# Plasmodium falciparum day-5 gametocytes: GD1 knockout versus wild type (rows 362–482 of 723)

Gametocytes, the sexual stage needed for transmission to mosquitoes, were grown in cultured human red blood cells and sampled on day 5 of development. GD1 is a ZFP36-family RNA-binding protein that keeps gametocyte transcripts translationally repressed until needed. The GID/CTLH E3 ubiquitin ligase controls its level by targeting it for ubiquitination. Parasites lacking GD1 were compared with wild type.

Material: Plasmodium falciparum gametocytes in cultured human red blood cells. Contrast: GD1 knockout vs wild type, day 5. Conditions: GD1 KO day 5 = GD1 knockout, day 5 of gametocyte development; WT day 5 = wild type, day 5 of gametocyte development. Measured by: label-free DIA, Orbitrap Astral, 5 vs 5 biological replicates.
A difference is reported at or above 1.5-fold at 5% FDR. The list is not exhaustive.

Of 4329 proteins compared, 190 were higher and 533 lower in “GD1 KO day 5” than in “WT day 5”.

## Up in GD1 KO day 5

| gene name | accession | description | factor |
| --- | --- | --- | --- |
| PF3D7_1437500 | Q8IL91 | YrhK domain-containing protein | 1.5× |
| PF3D7_1328300 | Q8IE43 | Uncharacterized protein | 1.5× |
| PF3D7_1021300 | Q8IJJ0 | Apicoplast integral membrane protein, putative | 1.5× |
| PF3D7_0304500 | O97232 | 1-cys-glutaredoxin-like protein-1 | 1.5× |
| PF3D7_1142700 | Q8IHT8 | Methyltransferase, putative | 1.5× |
| PF3D7_1347300 | A0A5K1K8X9 | Uncharacterized protein | 1.5× |
| PF3D7_1103700 | Q8IIW5 | Casein kinase II subunit beta | 1.5× |
| PF07_0047 | P46468 | Putative cell division cycle ATPase | 1.5× |
| PF3D7_0407900 | Q9U0K7 | AAA family ATPase, putative | 1.5× |
| PF3D7_1209600 | Q8I5V3 | hydroxymethylbilane synthase | 1.5× |
| PF3D7_1013600 | Q8IJQ9 | Uncharacterized protein | 1.5× |
| PF3D7_0935400 | Q8I2G6 | Gametocyte development protein 1 | 1.5× |
| PF3D7_0530200 | Q8I0U9 | Phosphoenolpyruvate/phosphate translocator | 1.5× |
| PF3D7_0831200 | C0H4Z5 | DnaJ protein, putative | 1.5× |
| PF3D7_1250000 | Q8I4T4 | rRNA-processing protein FCF2, putative | 1.5× |

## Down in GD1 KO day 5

| gene | accession | protein | factor |
| --- | --- | --- | --- |
| PF3D7_1140500 | Q8IHW0 | Myosin K, putative | 2.2× |
| PF52 | Q8I1Y4 | Sporozoite surface protein P36p | 2.2× |
| PF3D7_1415400 | Q8ILU2 | Btz domain-containing protein | 2.2× |
| PF3D7_1345300 | C0H5H3 | Uncharacterized protein | 2.2× |
| PF3D7_1107900 | Q8IIS3 | Mechanosensitive ion channel protein, putative | 2.2× |
| PF3D7_0721700 | Q8IBN4 | Secreted ookinete protein, putative | 2.2× |
| PF3D7_1450800 | Q8IKW8 | Uncharacterized protein | 2.2× |
| PF3D7_1348000 | A0A5K1K8E9 | Uncharacterized protein | 2.2× |
| PF3D7_1203300 | Q8I612 | TBCC domain-containing protein, putative | 2.2× |
| PF3D7_0924000 | Q8I2R7 | Patatin-like phospholipase, putative | 2.2× |
| PF3D7_0924400 | Q8I2R3 | Uncharacterized protein | 2.2× |
| PF3D7_0502400 | Q8I476 | Merozoite surface protein 8 | 2.2× |
| PF3D7_1317200 | Q8IEE4 | AP2 domain transcription factor AP2-FG, putative | 2.1× |
| PF3D7_1229900.2 | A0A144A1R4 | Dynein regulatory complex subunit 7 MORN domain-containing protein | 2.1× |
| PF3D7_1402500 | Q8IM64 | Ribosomal protein S27a, putative | 2.1× |
| PF3D7_1031000 | Q7KQL2 | Ookinete surface protein P25 | 2.1× |
| PF3D7_0714100 | Q8IBV6 | Cilia- and flagella-associated protein 91 | 2.1× |
| PF3D7_0307900 | O77320 | Uncharacterized protein | 2.1× |
| PF3D7_0211300 | Q8I661 | Ubiquinol-cytochrome-c reductase complex assembly factor 1, putative | 2.1× |
| PF3D7_1003400 | Q8IK03 | Uncharacterized protein | 2.1× |
| PF3D7_1340500 | A0A5K1K8Z6 | DIX domain-containing protein | 2.1× |
| PF3D7_0410500 | Q9U0I3 | Uncharacterized protein | 2.1× |
| AK2 | Q8IB06 | Adenylate kinase 2 | 2.1× |
| MAL7P1.162 | Q8IBG1 | Dynein heavy chain-like protein 1 | 2.1× |
| PF3D7_1439200 | Q8IL77 | Uncharacterized protein | 2.1× |
| PF3D7_1228300 | Q8I5D5 | non-specific serine/threonine protein kinase | 2.1× |
| PF3D7_0628500 | C6KTC0 | Uncharacterized protein | 2.1× |
| PF3D7_1475000 | Q8IK88 | Mediator of RNA polymerase II transcription subunit 31 | 2.1× |
| PF3D7_1357600 | C0H5I6 | Uncharacterized protein | 2.1× |
| PF3D7_1362000 | A0A5K1K922 | Cytochrome c oxidase subunit ApiCOX24, putative | 2.1× |
| PF3D7_0923500 | Q8I2S1 | Cyclin-dependent kinases regulatory subunit | 2.1× |
| PF3D7_1206900 | A0A143ZZF4 | Uncharacterized protein | 2× |
| PF3D7_0414500 | Q8I1U3 | RNA-binding protein, putative | 2× |
| PF3D7_0107200 | B9ZSI5 | CCR4 domain-containing protein 3, putative | 2× |
| PF3D7_1003100 | C6S3C0 | Uncharacterized protein | 2× |
| PF3D7_0728300 | Q8IBH4 | Uncharacterized protein | 2× |
| PF3D7_1027200 | Q8IJD1 | Mitochondrial ribosomal protein S22, putative | 2× |
| ICP | Q8I333 | Falstatin | 2× |
| PF3D7_0103200 | Q8I2A8 | Nucleoside transporter 4 | 2× |
| PF3D7_0204900 | O96145 | 2-methoxy-6-polyprenyl-1,4-benzoquinol methylase, mitochondrial | 2× |
| PF3D7_0305100 | O97236 | Uncharacterized protein | 2× |
| PF3D7_0525300 | Q8I3L2 | Uncharacterized protein | 2× |
| PF3D7_0630800 | C6KTE3 | TPH domain-containing protein, putative | 2× |
| PF3D7_0827100 | Q8IBA3 | Translation initiation factor IF-2, putative | 2× |
| PF3D7_0218200 | C6S3B8 | SUZ domain-containing protein, putative | 2× |
| PF3D7_0926000 | Q8I2P9 | Protein kinase, putative | 2× |
| PF3D7_1143100 | Q8IHT5 | AP2 domain transcription factor AP2-O, putative | 2× |
| PF3D7_0619700 | C6KT37 | F-box domain-containing protein | 2× |
| PF3D7_1423700 | Q8ILL5 | NTF2 domain-containing protein | 2× |
| PF3D7_1452900 | C6S3J3 | Uncharacterized protein | 2× |
| PF3D7_1449100 | Q8IKY3 | CLASP domain-containing protein, putative | 2× |
| PF3D7_0934300 | Q8I2H5 | ATP synthase-associated protein, putative | 2× |
| PF3D7_1448900 | C6S3J0 | Uncharacterized protein | 2× |
| PF3D7_0513900 | Q8I3W8 | Uncharacterized protein | 2× |
| PF3D7_1233200.1 | A0A144A0F7 | Uncharacterized protein | 2× |
| PF3D7_1322800 | A0A5K1K836 | Uncharacterized protein | 2× |
| PF3D7_0620100 | C6KT41 | ATP synthase-associated protein, putative | 2× |
| PF3D7_0806200 | C0H4S1 | Dpy-19-like C-mannosyltransferase, putative | 2× |
| PF3D7_1013000 | Q8IJR5 | RING-type E3 ubiquitin transferase | 2× |
| PF3D7_1236000 | Q8I563 | Vesicle transport v-SNARE protein VTI1, putative | 2× |
| PF3D7_0719100 | Q8IBR0 | ATP synthase F0 subunit a-like protein, putative | 2× |
| PF3D7_0724100 | Q8IBL1 | Uncharacterized protein | 2× |
| PF3D7_0422200 | Q8IFP4 | Erythrocyte membrane-associated antigen | 2× |
| PF3D7_1350000 | A0A5K1K9A3 | Uncharacterized protein | 2× |
| PF3D7_0630400 | C6KTD9 | Uncharacterized protein | 2× |
| PF3D7_0523300 | Q8I3N1 | Cytochrome c oxidase subunit ApiCOX18, putative | 2× |
| PF3D7_1423400 | Q8ILL8 | Uncharacterized protein | 2× |
| PF3D7_0817800 | Q8IB13 | Uncharacterized protein | 2× |
| PF3D7_0615300 | C6KSZ4 | GPI-anchored wall transfer protein 1, putative | 2× |
| PF3D7_0205100 | C6S3B0 | Uncharacterized protein | 2× |
| PF3D7_1229700 | C6S3K8 | Uncharacterized protein | 2× |
| PF3D7_0625700 | C6KT93 | Uncharacterized protein | 1.9× |
| PF3D7_1121300 | Q8IIF4 | Tyrosine kinase-like protein | 1.9× |
| PF3D7_0706700 | C0H4L8 | DNA mismatch repair protein MSH2, putative | 1.9× |
| PF3D7_1470300 | Q8IKD5 | Uncharacterized protein | 1.9× |
| PF3D7_1311300 | Q8I6T7 | ATP synthase subunit gamma | 1.9× |
| PF3D7_0310500 | O77360 | ATP-dependent RNA helicase DHX57, putative | 1.9× |
| PF3D7_1210500 | Q8I5U4 | Uncharacterized protein | 1.9× |
| PF3D7_1215400 | Q8I5Q2 | Uncharacterized protein | 1.9× |
| PF3D7_1125100 | Q8IIB2 | ATP synthase F0 subunit b-like protein, putative | 1.9× |
| PF3D7_0925800 | Q8I2Q1 | Armadillo repeat protein, putative | 1.9× |
| PF3D7_1358400 | A0A5K1K9A9 | Uncharacterized protein | 1.9× |
| PF3D7_1032100 | Q8IJ85 | mRNA-decapping enzyme subunit 1, putative | 1.9× |
| PF3D7_1403200 | C6S3H3 | Uncharacterized protein | 1.9× |
| PF3D7_1430000 | Q8ILG4 | Ion transport domain-containing protein | 1.9× |
| PF3D7_0418300 | Q8I1Q4 | Uncharacterized protein | 1.9× |
| PF3D7_1463800 | Q8IKJ9 | Mitochondrial ribosomal protein S6-2, putative | 1.9× |
| PF3D7_1031500 | Q8IJ90 | RNA helicase | 1.9× |
| PF3D7_0213200 | O96213 | Transmembrane protein | 1.9× |
| PF3D7_0616500 | C6KT06 | TRAP-like protein | 1.9× |
| PF3D7_0531000 | Q8I3F8 | SURF1 domain-containing protein, putative | 1.9× |
| PF3D7_0611300 | C6KSV8 | ATP synthase-associated protein, putative | 1.9× |
| PF3D7_0624300 | C6KT79 | CPW-WPC family protein | 1.9× |
| PF3D7_0207100 | O96160 | Uncharacterized protein PF3D7_0207100 | 1.9× |
| PF3D7_0416600 | Q8I1S1 | Prohibitin-like protein PHBL, putative | 1.9× |
| PF3D7_1037800 | Q8IJ29 | Dynein intermediate chain, putative | 1.9× |
| PF3D7_1311100 | Q8IEK6 | Meiosis-specific nuclear structural protein 1 | 1.9× |
| PF3D7_0909700 | Q8I355 | FHA domain protein, putative | 1.9× |
| PF3D7_1203100 | Q8I614 | Uncharacterized protein | 1.9× |
| PF3D7_0403100 | Q8I1Z9 | Regulator of chromosome condensation, putative | 1.9× |
| PF3D7_0604000 | C6KSN8 | Uncharacterized protein | 1.9× |
| PF3D7_0910300 | Q8I349 | Uncharacterized protein | 1.9× |
| PF3D7_1021900 | Q8IJI4 | PHAX domain-containing protein, putative | 1.9× |
| PF3D7_1003700 | Q8IK00 | Exonuclease 1 | 1.9× |
| PF3D7_1339400 | A0A5K1K8V5 | Cytochrome c oxidase subunit ApiCOX14, putative | 1.9× |
| PF3D7_1450200 | C6S3J2 | Uncharacterized protein | 1.9× |